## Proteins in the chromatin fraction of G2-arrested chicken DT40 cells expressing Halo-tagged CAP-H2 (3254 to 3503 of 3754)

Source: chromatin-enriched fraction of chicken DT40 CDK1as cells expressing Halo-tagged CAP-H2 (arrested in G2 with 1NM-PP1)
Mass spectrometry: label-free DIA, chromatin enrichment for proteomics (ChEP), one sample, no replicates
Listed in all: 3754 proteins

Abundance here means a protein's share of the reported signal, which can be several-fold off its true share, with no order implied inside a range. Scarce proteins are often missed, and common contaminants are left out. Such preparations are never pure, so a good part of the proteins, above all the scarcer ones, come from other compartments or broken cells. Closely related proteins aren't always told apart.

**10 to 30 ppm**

| gene | protein name |
| --- | --- |
| A0A8V0X3C9 | Uncharacterized protein |
| A0A8V0X7A0 | Phostensin/Taperin PP1-binding domain-containing protein |
| A0A8V0XIH5 | Zinc finger protein 292 |
| A0A8V0XZ67 | Proteasome subunit alpha type-2 |
| A0A8V0Y0A2 | SH3KBP1 binding protein 1 |
| A0A8V0Y4J4 | F-box and leucine rich repeat protein 17 |
| A0A8V0ZMJ5 | GIT ArfGAP 2 |
| A0A8V0ZWD6 | DOCKER domain-containing protein |
| ADPRM | Manganese-dependent ADP-ribose/CDP-alcohol diphosphatase |
| AKAP1 | A-kinase anchoring protein 1 |
| ALG2 | Alpha-1,3/1,6-mannosyltransferase ALG2 |
| ALKBH2 | AlkB homolog 2, alpha-ketoglutarate dependent dioxygenase |
| AP1M1 | AP-1 complex subunit mu-1 |
| APAF1 | Apoptotic protease-activating factor 1 |
| ARHGEF11 | Rho guanine nucleotide exchange factor 11 |
| ARL3 | ADP-ribosylation factor-like protein 3 |
| ATAD1 | Outer mitochondrial transmembrane helix translocase |
| ATG7 | Ubiquitin-like modifier-activating enzyme ATG7 |
| ATP1A1 | Sodium/potassium-transporting ATPase subunit alpha |
| ATP6V0D1 | V-type proton ATPase subunit |
| ATP6V1C1 | V-type proton ATPase subunit C |
| BCL10 | B-cell CLL/lymphoma 10 |
| BCL7B | BAF chromatin remodeling complex subunit BCL7B |
| BPHL | Biphenyl hydrolase like |
| C11orf58 | Small acidic protein |
| CCDC66 | Coiled-coil domain containing 66 |
| CDC123 | Cell division cycle protein 123 homolog |
| CEP152 | Centrosomal protein 152 |
| CEP170 | Centrosomal protein 170 |
| CFAP44 | Cilia and flagella associated protein 44 |
| CHMP5 | Charged multivesicular body protein 5 |
| CHURC1 | Protein Churchill |
| CLIC4 | Chloride intracellular channel protein 4 |
| COMMD3 | COMM domain-containing protein 3 |
| DAP | Death associated protein |
| DGKA | Diacylglycerol kinase |
| DHX34 | RNA helicase |
| DLGAP4 | DLG associated protein 4 |
| DPF3 | Zinc finger protein DPF3 |
| DPH6 | Diphthine--ammonia ligase |
| DPP9 | Dipeptidyl peptidase 9 |
| DTD1 | D-aminoacyl-tRNA deacylase |
| EAPP | E2F associated phosphoprotein |
| ECH1 | Enoyl-CoA hydratase 1 |
| EIF2B3 | eIF-2B GDP-GTP exchange factor subunit gamma |
| EIF3L | Eukaryotic translation initiation factor 3 subunit L |
| ELP3 | Elongator complex protein 3 |
| EMC2 | ER membrane protein complex subunit 2 |
| ERCC5 | ERCC excision repair 5, endonuclease |
| ERCC6L2 | DNA excision repair protein ERCC-6-like 2 |
| ERP29 | Endoplasmic reticulum protein 29 |
| FAAH2 | Amidase domain-containing protein |
| FANCB | Fanconi anemia complementation group B |
| FAR1 | Fatty acyl-CoA reductase 1 |
| FBXO11 | F-box protein 11 |
| FRMD8 | FERM domain-containing protein 8 |
| G2E3 | G2/M-phase specific E3 ubiquitin protein ligase |
| GCOG8 | Conserved oligomeric Golgi complex subunit 8 |
| GFM1 | Elongation factor G, mitochondrial |
| GLTSCR1L | BICRA like chromatin remodeling complex associated protein |
| HAO2 | Hydroxyacid oxidase 2 |
| HERC1 | HECT and RLD domain containing E3 ubiquitin protein ligase family member 1 |
| HM13 | Histocompatibility minor 13 |
| HSF3 | Heat shock factor protein 3 |
| HTT | Huntingtin |
| IAH1 | Isoamyl acetate-hydrolyzing esterase 1 homolog |
| ICE2 | Interactor of little elongation complex ELL subunit 2 |
| ILK | Scaffold protein ILK |
| JCHAIN | Joining chain of multimeric IgA and IgM |
| KANSL1L | KAT8 regulatory NSL complex subunit 1 like |
| KLHL6 | Kelch like family member 6 |
| KNTC1 | Kinetochore associated 1 |
| LOC101748630 | C2H2-type domain-containing protein |
| LOC107051565 | Limb and CNS expressed 1 like |
| LOC416924 | DUF2428 domain-containing protein |
| LOC431092 | EEF1A lysine methyltransferase 4 |
| LSM1 | U6 snRNA-associated Sm-like protein LSm1 |
| LSM7 | LSM7 homolog, U6 small nuclear RNA and mRNA degradation associated |
| MAPK9 | Mitogen-activated protein kinase 9 |
| MIOS | Meiosis regulator for oocyte development |
| MLEC | Malectin |
| MRPL10 | Large ribosomal subunit protein uL10m |
| MRPL15 | Large ribosomal subunit protein uL15m |
| MRPL28 | Large ribosomal subunit protein bL28m |
| MRPL38 | Large ribosomal subunit protein mL38 |
| MRPL47 | Large ribosomal subunit protein uL29m |
| MRPS14 | Mitochondrial ribosomal protein S14 |
| MRPS16 | Small ribosomal subunit protein bS16m |
| MRPS17 | Mitochondrial ribosomal protein S17 |
| MRPS34 | Mitochondrial ribosomal protein S34 |
| MTHFD2 | Bifunctional methylenetetrahydrofolate dehydrogenase/cyclohydrolase, mitochondrial |
| MYL3 | Myosin, light chain 3, alkali |
| NCKIPSD | NCK interacting protein with SH3 domain |
| NEDD4L | HECT-type E3 ubiquitin transferase |
| NFYA | Nuclear transcription factor Y subunit |
| NKIRAS2 | NF-kappa-B inhibitor-interacting Ras-like protein 2 |
| NLRP1L | Caspase recruitment domain-containing protein 8 |
| NMNAT1 | Retinol binding protein 7 |
| NR2F6 | Nuclear receptor subfamily 2 group F member 6 |
| NUDT15 | Nudix hydrolase 15 |
| OPA1 | Dynamin-like 120 kDa protein, mitochondrial |
| PATZ1 | POZ/BTB and AT hook containing zinc finger 1 |
| PBXIP1 | PBX homeobox interacting protein 1 |
| PCGF1 | Polycomb group RING finger protein 1 |
| PDCD7 | Programmed cell death 7 |
| PDCL3 | Phosducin-like protein 3 |
| PDPK1 | 3-phosphoinositide-dependent protein kinase 1 |
| PHC1 | Polyhomeotic homolog 1 |
| PIK3CG | phosphatidylinositol-4,5-bisphosphate 3-kinase |
| PIK3R4 | non-specific serine/threonine protein kinase |
| PON1 | Paraoxonase |
| PPIP5K2 | Inositol hexakisphosphate and diphosphoinositol-pentakisphosphate kinase |
| PPM1F | Protein phosphatase, Mg2+/Mn2+ dependent 1F |
| PPOX | Protoporphyrinogen oxidase |
| PPP2R3C | Serine/threonine-protein phosphatase 2A regulatory subunit B'' subunit gamma |
| PPRC1 | PPARG related coactivator 1 |
| PRMT9 | Protein arginine methyltransferase 9 |
| PTGR2 | Prostaglandin reductase 2 |
| RAB9A | RAB9A, member RAS onco family |
| RABEPK | Rab9 effector protein with kelch motifs |
| RABGGTB | Geranylgeranyl transferase type-2 subunit beta |
| RABL3 | Rab-like protein 3 |
| RAD51AP1 | RAD51 associated protein 1 |
| RELA | Transcription factor p65 |
| RGS10 | Regulator of G protein signaling 10 |
| RLIM | RING-type E3 ubiquitin transferase |
| RPL37 | Ribosomal protein L37 |
| RPL39 | Large ribosomal subunit protein eL39 |
| RPS6KB2 | Ribosomal protein S6 kinase B2 |
| RYBP | RING1 and YY1 binding protein |
| SEC24B | SEC24 homolog B, COPII coat complex component |
| SEC63 | SEC63 homolog, protein translocation regulator |
| SETD3 | Actin-histidine N-methyltransferase |
| SGK3 | Serum/glucocorticoid regulated kinase family, member 3 |
| SMYD5 | Protein-lysine N-trimethyltransferase SMYD5 |
| SNRNP35 | U11/U12 small nuclear ribonucleoprotein 35 kDa protein |
| SP4 | Sp4 transcription factor |
| SPATA5L1 | Spermatogenesis associated 5 like 1 |
| SPOCK2 | SPARC (osteonectin), cwcv and kazal like domains proteoglycan 2 |
| SRF | Serum response factor |
| SSH1 | protein-serine/threonine phosphatase |
| STAT1 | Signal transducer and activator of transcription |
| TAF1A | TATA-box binding protein associated factor, RNA polymerase I subunit A |
| TAF4B | TATA-box binding protein associated factor 4b |
| TAOK1 | non-specific serine/threonine protein kinase |
| TELO2 | Telomere length regulation protein TEL2 homolog |
| TICAM1 | TIR domain-containing adapter molecule 1 |
| TOMM70 | Translocase of outer mitochondrial membrane 70 |
| TPRKB | TP53RK binding protein |
| TRIM39.2 | Tripartite motif containing 39.2 |
| TRIM59 | Tripartite motif-containing protein 59 |
| TRPC4AP | Transient receptor potential cation channel subfamily C member 4 associated protein |
| TSEN54 | tRNA splicing endonuclease subunit 54 |
| TSSC1 | Tumor suppressing subtransferable candidate 1 |
| TSTA3 | GDP-L-fucose synthase |
| TWNK | Twinkle mtDNA helicase |
| TXNRD1 | thioredoxin-disulfide reductase |
| UACA | Uveal autoantigen with coiled-coil domains and ankyrin repeats |
| UBA6 | E1 ubiquitin-activating enzyme |
| UBFD1 | Ubiquitin family domain containing 1 |
| UBOX5 | U-box domain containing 5 |
| UPF2 | UPF2 regulator of nonsense mediated mRNA decay |
| USP33 | Ubiquitin carboxyl-terminal hydrolase |
| UVSSA | UV-stimulated scaffold protein A |
| VAV2 | Vav guanine nucleotide exchange factor 2 |
| VPS13B | Vacuolar protein sorting 13 homolog B |
| XPNPEP1 | X-prolyl aminopeptidase 1 |
| YAF2 | YY1 associated factor 2 |
| YARS2 | Tyrosine--tRNA ligase |
| YKT6 | YKT6 v-SNARE homolog (S. cerevisiae) |
| YPEL5 | Protein yippee-like |
| YRDC | Threonylcarbamoyl-AMP synthase |
| ZNF302 | Zinc finger protein 302 |

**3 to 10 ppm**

| gene | description |
| --- | --- |
| A0A8V0WZV8 | Abhydrolase domain containing 16A, phospholipase |
| A0A8V0ZS95 | Peptidyl-prolyl cis-trans isomerase |
| A0A8V1A7U3 | Uncharacterized protein |
| A0A8V1ADL2 | Zinc finger protein 777 |
| ABCD3 | ATP binding cassette subfamily D member 3 |
| ALKBH1 | AlkB homolog 1, histone H2A dioxygenase |
| ALKBH5 | RNA demethylase ALKBH5 |
| ANGEL2 | Angel homolog 2 |
| APPBP2 | Amyloid beta protein binding protein 2 |
| APRT | adenine phosphoribosyltransferase |
| ARL1 | ADP ribosylation factor like GTPase 1 |
| ARPC2 | Arp2/3 complex 34 kDa subunit |
| ATP5E | ATP5E synthase |
| BRPF3 | Bromodomain and PHD finger containing 3 |
| CASC3 | Protein CASC3 |
| CCDC15 | Coiled-coil domain containing 15 |
| CCDC6 | Coiled-coil domain containing 6 |
| CDKN2C | Cyclin dependent kinase inhibitor 2C |
| CEP120 | Centrosomal protein 120 |
| CHTF8 | Chromosome transmission fidelity factor 8 |
| COMMD10 | COMM domain containing 10 |
| DAD1 | Dolichyl-diphosphooligosaccharide--protein glycosyltransferase subunit DAD1 |
| DCAF15 | DDB1 and CUL4 associated factor 15 |
| DEAF1 | DEAF1, transcription factor |
| DIAPH2 | Diaphanous related formin 2 |
| DLG3 | Discs large MAGUK scaffold protein 3 |
| DNAJC3 | DnaJ homolog subfamily C member 3 |
| ERCC8 | ERCC excision repair 8, CSA ubiquitin ligase complex subunit |
| F13A1 | Coagulation factor XIII A chain |
| FANCM | Fanconi anemia group M protein |
| FHIT | Bis(5'-adenosyl)-triphosphatase |
| FUK | Fucose kinase |
| GMEB1 | Glucocorticoid modulatory element binding protein 1 |
| GRPEL1 | GrpE protein homolog |
| H2AFZ | Histone H2A.Z |
| HAUS1 | HAUS augmin like complex subunit 1 |
| HHEX | Hematopoietically-expressed homeobox protein HHEX |
| IFFO1 | Intermediate filament family orphan 1 |
| LACC1 | Laccase domain containing 1 |
| LOC107049478 | Uncharacterized protein |
| LOC107049486 | N-terminal amino-acid N(alpha)-acetyltransferase NatA |
| LOC107051391 | Fission, mitochondrial 1 |
| LOC416530 | Uncharacterized protein |
| LOC418170 | Aldo-keto reductase family 1 member B1 |
| LRSAM1 | Leucine rich repeat and sterile alpha motif containing 1 |
| NDUFA10 | NADH dehydrogenase [ubiquinone] 1 alpha subcomplex subunit 10, mitochondrial |
| NFKB2 | Nuclear factor kappa B subunit 2 |
| OGFR | Opioid growth factor receptor |
| PIK3CA | phosphatidylinositol-4,5-bisphosphate 3-kinase |
| PLEKHF2 | Pleckstrin homology domain-containing family F member 2 |
| POLR2L | DNA-directed RNA polymerases I, II, and III subunit RPABC5 |
| PRDM10 | PR domain zinc finger protein 10 |
| PTCD3 | Small ribosomal subunit protein mS39 |
| RFWD2 | COP1 E3 ubiquitin ligase |
| RGS14 | Regulator of G protein signaling 14 |
| RHOT2 | Mitochondrial Rho GTPase 2 |
| RMI1 | RecQ-mediated genome instability protein 1 |
| RNPEP | Arginyl aminopeptidase |
| RPGR | Retinitis pigmentosa GTPase regulator |
| STN1 | CST complex subunit STN1 |
| TARBP1 | TAR (HIV-1) RNA binding protein 1 |
| TCF3 | Transcription factor E2-alpha |
| TMEM11 | Transmembrane protein 11, mitochondrial |
| TMOD3 | Tropomodulin 3 |
| TPD52 | Mitochondrial ribosomal protein S28 |
| TRAF4 | TNF receptor associated factor 4 |
| TRAPPC10 | Trafficking protein particle complex subunit 10 |
| TRAPPC4 | Trafficking protein particle complex subunit 4 |
| TUBGCP6 | Tubulin gamma complex associated protein 6 |
| UBE2L6 | E2 ubiquitin-conjugating enzyme |
| VHL | VHL disease |
| WWOX | WW domain-containing oxidoreductase |
| ZBED4 | Zinc finger BED-type containing 4 |
| ZNF385A | Zinc finger protein 385A |
| ZNF593 | Zinc finger protein 593 |
| ZSWIM1 | Zinc finger SWIM-type containing 1 |
| ZUFSP | Zinc finger-containing ubiquitin peptidase 1 |